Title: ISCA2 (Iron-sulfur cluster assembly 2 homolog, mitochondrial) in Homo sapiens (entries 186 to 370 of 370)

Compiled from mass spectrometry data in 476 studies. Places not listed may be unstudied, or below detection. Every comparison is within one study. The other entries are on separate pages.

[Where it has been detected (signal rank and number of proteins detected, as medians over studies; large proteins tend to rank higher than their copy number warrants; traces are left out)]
- HEK293 cells [no. 4000 of 7100 (24 studies, middle half 3300 to 4500)]
- SET-2 cells [no. 3700 of 5900 (1 study)]
- glioblastoma [no. 4400 of 8300 (2 studies, 3800 to 4900)]
- Calu-3 cells [no. 4100 of 7400 (2 studies, 3700 to 4500)]
- induced hepatocytes [no. 3700 of 5900 (1 study)]
- K562 cells [no. 4100 of 7200 (10 studies, middle half 3000 to 4300)]
- neural progenitor cells [no. 3900 of 6500 (2 studies, 3300 to 4500)]
- iPSC-derived retinal pigment epithelium [no. 4200 of 7600 (1 study)]
- 293T cells [no. 4200 of 7600 (1 study)]
- medulloblastoma tumor [no. 4400 of 8300 (1 study)]
- MCF7 and T47D cells [no. 4200 of 7400 (1 study)]
- PSN1 cells [no. 4600 of 8900 (1 study)]
- liver spheroids [no. 3700 of 5900 (1 study)]
- exocrine pancreas parenchyma [no. 3700 of 5900 (1 study)]
- HFFF-TERT fibroblasts (Homo sapiens with Human betaherpesvirus 5) [no. 4300 of 7800 (1 study)]
- temporal cortex [no. 3600 of 5300 (1 study)]
- 293T cells (Homo sapiens with Severe acute respiratory syndrome coronavirus 2) [no. 4300 of 7600 (1 study)]
- peripheral blood leukemia cells [no. 3700 of 5800 (1 study)]
- granulosa cells [no. 3700 of 5700 (1 study)]
- NALM-6 cells [no. 4400 of 8100 (1 study)]
- MCF10A cells [no. 4200 of 7300 (4 studies, 3000 to 4700)]
- GAMG cells [no. 4300 of 7400 (1 study)]
- HFFF-TERT fibroblasts (Homo sapiens with human cytomegalovirus) [no. 3800 of 5800 (1 study)]
- LS1034 cells [no. 4400 of 7900 (1 study)]
- skull [no. 3600 of 5100 (1 study)]
- Calu-3 cells (Homo sapiens with Severe acute respiratory syndrome coronavirus 2) [no. 4300 of 7500 (2 studies, 3900 to 4800)]
- colon organoids [no. 4300 of 7500 (1 study)]
- MM.1S cells [no. 3900 of 6200 (4 studies, 2600 to 4800)]
- T-ALL cells [no. 4300 of 7500 (1 study)]
- intestinal organoid monolayers (Homo sapiens with microbial community) [no. 4000 of 6300 (1 study)]
- HUVEC-CS cells [no. 3900 of 5900 (1 study)]
- GP2d cells [no. 4000 of 6200 (1 study)]
- iPSC-derived endothelial cells [no. 4100 of 6700 (1 study)]
- SH-SY5Y cells [no. 4400 of 7500 (7 studies, 3300 to 6300)]
- iPSC-derived astrocytes [no. 4200 of 6900 (3 studies, 2200 to 4600)]
- A549 cells [no. 4300 of 7400 (14 studies, middle half 3800 to 4500)]
- hTERT RPE-1 cells [no. 4500 of 7800 (2 studies, 4300 to 4700)]
- colon cancer cells [no. 4000 of 6100 (1 study)]
- lung [no. 5000 of 9800 (2 studies, 3800 to 6200)]
- hESC-derived organoids [no. 4300 of 7200 (1 study)]
- HT-29 cells [no. 4900 of 9100 (3 studies, 4100 to 6000)]
- A549-hACE2 cells [no. 4200 of 6700 (1 study)]
- HT-1080 cells [no. 4700 of 8500 (2 studies, 4600 to 4900)]
- pericytes [no. 4200 of 6500 (1 study)]
- Hep3B2.1-7 cells [no. 4200 of 6600 (1 study)]
- EGI-1 cells [no. 3900 of 5800 (1 study)]
- proximal tubular epithelial cells [no. 4100 of 6400 (1 study)]
- embryoid bodies [no. 4400 of 7200 (1 study)]
- A549-hACE2 cells (Homo sapiens with Severe acute respiratory syndrome coronavirus 2) [no. 4300 of 6700 (1 study)]
- SNU-C5 cells (Homo sapiens with Escherichia coli) [no. 5000 of 9100 (1 study)]
- SNU-C5 cells [no. 4700 of 8000 (1 study)]
- liver metastasis [no. 4400 of 7000 (1 study)]
- MIA PaCa-2 cells [no. 4100 of 6100 (5 studies, 2400 to 4200)]
- RKO cells [no. 4400 of 7000 (3 studies, 3000 to 4600)]
- WM239A cells [no. 4500 of 7200 (1 study)]
- HUVEC [no. 5000 of 8900 (2 studies, 4500 to 5600)]
- BT-20 cells [no. 4800 of 8100 (1 study)]
- iPSC-derived neuronal cells [no. 4700 of 7600 (1 study)]
- OV231 cells [no. 4600 of 7200 (1 study)]
- CD34+ hematopoietic stem/progenitor cells [no. 4500 of 7000 (1 study)]
- melanoma cells [no. 4600 of 7400 (1 study)]
- RCC4 cells [no. 4300 of 6300 (1 study)]
- BLM cells [no. 4700 of 7700 (1 study)]
- H460 cells [no. 4400 of 6500 (1 study)]
- endothelial colony forming cells [no. 4900 of 8300 (1 study)]
- SW620 cells [no. 4500 of 6800 (2 studies, 4100 to 4800)]
- PANC-1 cells [no. 4800 of 7800 (3 studies, 4500 to 5100)]
- brain [no. 4400 of 6300 (1 study)]
- CD8+ CAR-T cells [no. 4400 of 6400 (1 study)]
- LP-1 cells [no. 5000 of 8100 (1 study)]
- Huh7 cells [no. 4900 of 7600 (7 studies, 3000 to 6300)]
- SK-N-BE(2) cells [no. 4900 of 7600 (1 study)]
- NCI-H660 cells [no. 5500 of 9500 (1 study)]
- NCI-H1975 cells [no. 5000 of 7900 (1 study)]
- head and neck squamous cell carcinoma tumor [no. 5400 of 9200 (1 study)]
- PC-3 cells [no. 4900 of 7600 (3 studies, 4600 to 5000)]
- pancreatic tumor [no. 5200 of 8200 (2 studies, 5000 to 5300)]
- gastric cancer cell lines [no. 4900 of 7500 (1 study)]
- aortic endothelial cells [no. 5300 of 8600 (1 study)]
- liver endothelial cells [no. 5200 of 8400 (1 study)]
- Huh7 cells (Homo sapiens with Severe acute respiratory syndrome coronavirus 2) [no. 5000 of 7600 (1 study)]
- HMy2.C1R cells [no. 5100 of 7700 (1 study)]
- A-498 cells [no. 5000 of 7400 (1 study)]
- lung endothelial cells [no. 5400 of 8500 (1 study)]
- trophectoderm-like cells [no. 5500 of 8600 (1 study)]
- foreskin fibroblasts [no. 5000 of 7200 (1 study)]
- cardiac endothelial cells [no. 5400 of 8400 (1 study)]
- OV81.2 cells [no. 5000 of 7200 (1 study)]
- iPSC-derived neural cells [no. 5500 of 8300 (1 study)]
- BT-549 cells [no. 5200 of 7500 (1 study)]
- mammary xenograft tumor (Homo sapiens with Mus musculus) [no. 5500 of 8100 (1 study)]
- SK-MEL-147 cells [no. 5400 of 8000 (1 study)]
- brain endothelial cells [no. 5600 of 8500 (1 study)]
- kidney endothelial cells [no. 5600 of 8500 (1 study)]
- neural stem cells [no. 5700 of 8400 (2 studies, 4300 to 7000)]
- NCI-H929 cells [no. 5700 of 8500 (1 study)]
- D283 Med cells [no. 6100 of 9600 (1 study)]
- LS180 cells [no. 6700 of 11000 (1 study)]
- 1321N1 cells [no. 7100 of 11000 (1 study)]
- MDA-MB-468 cells [no. 7500 of 11000 (1 study)]

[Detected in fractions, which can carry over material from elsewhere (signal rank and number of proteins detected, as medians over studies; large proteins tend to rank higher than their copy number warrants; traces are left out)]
- hippocampus, RIPA buffer extract [no. 650 of 4200 (1 study)]
- HEK293T cells, mitochondria [no. 750 of 2800 (1 study)]
- hippocampus, lysis buffer extract [no. 1000 of 4300 (1 study)]

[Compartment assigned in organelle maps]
- mitochondrion [Flp-In 293 cells, MRC-5 cells, fibroblasts, HFFF2 cells, U2OS cells, liver, HEK293 cells, SGBS adipocytes, A549 cells]

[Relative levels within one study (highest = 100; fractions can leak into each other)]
- LCC2 cells 100, MCF7 cells 89, SK-BR-3 cells 73, HCC1954 cells 52, down to HCC70 cells 36
- T47D cells 100, MDA-MB-157 cells 82, HCC1419 cells 82, MCF7 cells 79, down to HCC38 cells 42
- MDA-MB-453 cells 100, HCC1937 cells 74, SUM185PE cells 68, MDA-MB-231 cells 60, down to HCC2157 cells 39
- KYSE-270 cells 100, TT cells 74, COR-L24 cells 41, SU.86.86 cells 34
- induced pluripotent stem cells 100, iPSC-derived endothelial cells 38, HUVEC 18
- HLE cells 100, PH5CH hepatocytes 99, SNU-387 cells 94, SNU-182 cells 55, down to HuH-1 cells 5
- A431 cells 100, MCF7 cells 58, NCI-H2030 cells 52, BLM cells 38, down to K562 cells 21
- SW1990 cells 100, Panc 10.05 cells 74, MIA PaCa-2 cells 37, HPAC cells 32, down to AsPC-1 cells 10
- PH5CM-LTb1 cells 100, PH5CH-LTm cells 87, HLE cells 75, PH5CH cells 74, down to HuH-1 cells 4
- fractions of MDA-MB-231 cells: motile vesicles 100, large extracellular vesicles 34, blebbisomes 32, small extracellular vesicles 5

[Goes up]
- 22Rv1 prostate cancer cells vs benign RWPE-1 cells, both in MEM [human 22Rv1 prostate cancer cells vs human RWPE-1 benign prostate epithelial cells]: 1.5x (n=3)
- NS1 G184R vs NS1 G184 virus (F103/M106 background) [human A549 cells]: 1.5x (n=6)
- SARS-CoV-2 infection vs mock [primary human brain astrocytes cultured from healthy cortical tissue]: 1.5x (n=3)
- HIV-1 and SARS-CoV-2 co-infection vs mock [primary human brain astrocytes cultured from healthy cortical tissue]: 1.5x (n=3)
- Torin vs DMSO [cultured human cells (FamB set)]: 1.3x (n=4)
- STM METTL3 inhibitor vs DMSO [cultured human cells]: 1.6x (n=4)
- conversion into adipocyte-like cells vs non-converted fibroblasts [normal human dermal fibroblasts cultured in vitro]: 4.5x (n=6)
- 60 days of differentiation vs undifferentiated stem cells [human neocortex-derived neuroepithelial stem cell cultures]: 1.7x (n=3)
- 120 days of differentiation vs undifferentiated stem cells [human neocortex-derived neuroepithelial stem cell cultures]: 2.1x (n=2)
- E326K GCase overexpression vs empty vector [human Flp-In T-REx HEK293 cells inducibly expressing V5-FLAG-tagged GCase or empty vector]: 1.6x (n=2)
- MFN2-FLAG re-expression vs MFN2 knockout [human HEK293 cells]: 1.5x (n=5)
- chronic heat stress 39 °C for 1 day vs 37 °C, wild type [human HEK293T cells]: 1.5x (n=3)
- cysteine-free vs cysteine-containing medium, non-targeting siRNA [human HEK293T cells]: 1.5x (n=3)
- narciclasine (24 h) vs DMSO [human HMC3 microglial cells]: 1.8x (n=3)
- Torin2 (24 h) vs DMSO [human HMC3 microglial cells]: 1.9x (n=3)
- iPSC 201B7 vs parental dermal fibroblasts [human induced pluripotent stem cells 201B7 vs human dermal fibroblasts HDF1388 in culture]: 2.1x (n=3)
- day 10 of neuronal differentiation vs undifferentiated iPSCs [human KOLF2.1J iPSCs differentiated into neurons in culture]: 8.6x (n=5)
- day 14 of neuronal differentiation vs undifferentiated iPSCs [human KOLF2.1J iPSCs differentiated into neurons in culture]: 8.2x (n=5)
- day 21 of neuronal differentiation vs undifferentiated iPSCs [human KOLF2.1J iPSCs differentiated into neurons in culture]: 8.4x (n=5)
- day 17 of differentiation vs day 0 iPSCs [human Ff-I01 iPSCs differentiated into hepatocyte-like cells in 2D culture]: 1.5x (n=2)
- LNCaP prostate cancer cells vs benign RWPE-1 cells, both in MEM [human LNCaP prostate cancer cells vs human RWPE-1 benign prostate epithelial cells]: 2.8x (n=3)
- E14 (1 µM, 18 h) vs DMSO [human MM.1S multiple myeloma cells]: 1.5x (n=4)
- DOT1L inhibitor plus EZH2 inhibitor vs DMSO [human OCI-Ly18 diffuse large B cell lymphoma cells]: 1.5x (n=4)
- 10 µM TBBPA vs DMSO (8 days) [in vitro differentiated human SGBS adipocytes]: 1.8x (n=4)
- 10 µM TBBPS vs DMSO (8 days) [in vitro differentiated human SGBS adipocytes]: 2.3x (n=4)
- differentiated vs undifferentiated, wild type [human SH-SY5Y neuroblastoma cells]: 1.8x (n=3)
- 500 nM decitabine vs untreated [human SKOV3-IP1 ovarian cancer cells]: quantified only in decitabine (n=3)

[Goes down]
- PR8 virus with NS1 F103/M106 infection vs mock [human A549 cells]: 1.6x (n=6)
- EBV infection (4 days) vs uninfected [primary B cells isolated from human peripheral blood and cultured]: 1.3x (n=3)
- EBV infection (7 days) vs uninfected [primary B cells isolated from human peripheral blood and cultured]: 1.4x (n=3)
- EBV infection (14 days) vs uninfected [primary B cells isolated from human peripheral blood and cultured]: 1.6x (n=3)
- colorectal cancer tumor vs adjacent normal tissue [colon tissue from colorectal cancer patients]: 1.5x (n=45)
- covalent PIN1 inhibitor CL41 vs DMSO [cultured human cells]: 1.8x (n=2)
- covalent PIN1 inhibitor CL71 vs DMSO [cultured human cells]: 1.4x (n=2)
- embryoid body differentiation vs undifferentiated stem cells [embryoid bodies differentiated from human HS980 embryonic stem cells vs human HS980 embryonic stem cells]: 1.3x (n=3)
- GTPBP8 knockout vs wild type [mitochondria isolated from human HEK293 cells]: 2.8x (n=3)
- COX6B1 knockout vs wild type [human HEK293 cells]: 2.6x (n=3)
- MG132 vs DMSO in cysteine-free medium [human HEK293T cells]: 1.6x (n=4)
- ionizing radiation-induced senescence vs proliferating cells [human hTERT RPE-1 retinal pigment epithelial cells]: 1.7x (n=4)
- Ngn2-induced neurons (18 days) vs hiPSCs [human hiPSC-derived Ngn2-induced neurons vs human hiPSCs]: 4.7x (n=2)
- day 10 vs day 0 of neuronal differentiation [H9 human embryonic stem cells differentiating into induced neurons by NGN2 induction]: 1.3x (n=2)
- day 12 vs day 0 of neuronal differentiation [H9 human embryonic stem cells differentiating into induced neurons by NGN2 induction]: 1.4x (n=2)
- day 7 of neuronal induction vs undifferentiated iPSCs [human iPSC-derived cells carrying doxycycline-inducible NGN2, cultured feeder-free]: 1.7x (n=3)
- day 14 of neuronal induction vs undifferentiated iPSCs [human iPSC-derived cells carrying doxycycline-inducible NGN2, cultured feeder-free]: 1.8x (n=3)
- iPSC-derived endothelial cells (day 21) vs undifferentiated iPSCs [human iPSC-derived endothelial cells vs human induced pluripotent stem cells]: 2.3x (n=3)
- day 3 of neuronal differentiation vs undifferentiated iPSCs [human KOLF2.1J iPSCs differentiated into neurons in culture]: 2.3x (n=5)
- day 4 of differentiation vs day 0 iPSCs [human Ff-I01 iPSCs differentiated into hepatocyte-like cells in 2D culture]: 1.4x (n=2)
- day 11 of differentiation vs day 0 iPSCs [human Ff-I01 iPSCs differentiated into hepatocyte-like cells in 2D culture]: 1.3x (n=3)
- large cell neuroendocrine carcinoma vs adenocarcinoma [early-stage non-small cell lung cancer tumours]: 1.3x (n=10)
- compound T (48 h) vs DMSO [human PC3 cells]: 1.5x (n=3)
- signet ring carcinoma cells vs non-cancerous epithelial cells [laser-microdissected cells from formalin-fixed prostate tissue of a patient with signet ring cell carcinoma]: 2.2x (n=3)
- 10-fold excess cysteine vs complete medium (24 h) [human SKBR3 cells]: 2x (n=3)
- temozolomide for 6 days vs untreated [human U251 glioblastoma cells under continuous temozolomide treatment]: 1.6x (n=5)
- H2O2 (20 min) vs untreated [chromatin fraction of human U2OS cells]: 1.8x (n=4)

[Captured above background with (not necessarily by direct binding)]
- StcE E447D pull-down vs unenriched lysate [StcE E447D mucin pull-downs from human Capan-2 pancreatic cancer cell lysate vs human Capan-2 pancreatic cancer cell lysate]: 17x (n=3)
- full-length MKLP2-GFP pull-down vs GFP alone [GFP pull-downs from human cells]: 7.4x (n=3)
- Af1521 beads vs empty beads, with macrodomain 1 mutant PARP14 expressed [Af1521 macrodomain pull-downs from human HEK293T cells expressing YFP-PARP14 vs empty control-bead pull-downs from human HEK293T cells expressing YFP-PARP14]: quantified only in MD1 Af1521 (n=5, technical repeats)

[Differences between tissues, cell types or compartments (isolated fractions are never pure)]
- membrane/organelle fraction vs cytosol, resting cells [Homo sapiens CD4+ T cells]: 4.9x higher (n=3)
- foreskin fibroblasts vs H9 embryonic stem cells [Homo sapiens]: 1.5x lower (n=3)
- foreskin fibroblasts vs HS980 embryonic stem cells [Homo sapiens]: 1.6x lower (n=3)
- nuclear fraction vs cytoplasmic fraction [Homo sapiens HEK293F cells]: 3.7x lower (n=4)
- HepG2 cells vs PH5CH hepatocytes [Homo sapiens]: 2.5x lower (n=3)
- HT-29 cells vs iPSCs [Homo sapiens]: 2.8x lower (n=3)
- HUVECs vs iPSCs [Homo sapiens]: 4.4x lower (n=3)
- MoVes vs small EVs [extracellular vesicles from human MDA-MB-231 breast cancer cells]: 22x higher (n=3)
- RKO cells vs iPSCs [Homo sapiens]: 1.7x lower (n=3)
- whole adipose tissue vs stromal vascular fraction [Homo sapiens]: 1.5x higher (n=7)

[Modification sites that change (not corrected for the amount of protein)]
- S29 phosphorylation (Q86U28): 10% serum (10 min) vs untreated [human cardiac myocytes (HCM) in culture]: 29x lower (n=4)
- S29 phosphorylation (Q86U28): 10% serum (10 min) vs untreated [human ML-1 cells]: 15x lower (n=4)
- S29 phosphorylation (Q86U28): DYRK1B-SFB overexpression (doxycycline, 36 h) vs DYRK1B control line [human RPE1 epithelial cells]: 1.7x higher (n=2)
- S42 phosphorylation (Q86U28): MRTX1257 (24 h) vs DMSO [human NCI-H358 lung cancer cells]: 1.6x lower (n=4)